**Sus scrofa PARN, Poly(A)-specific ribonuclease PARN**

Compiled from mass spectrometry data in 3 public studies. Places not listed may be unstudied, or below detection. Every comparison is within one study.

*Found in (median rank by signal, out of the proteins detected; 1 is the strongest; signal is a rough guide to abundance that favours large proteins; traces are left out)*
  peripheral blood mononuclear cells | rank 1200 of 2800 (1 study)
  granulosa cells | rank 1900 of 3100 (1 study)
  pancreatic ductal organoids | rank 4000 of 8300 (1 study)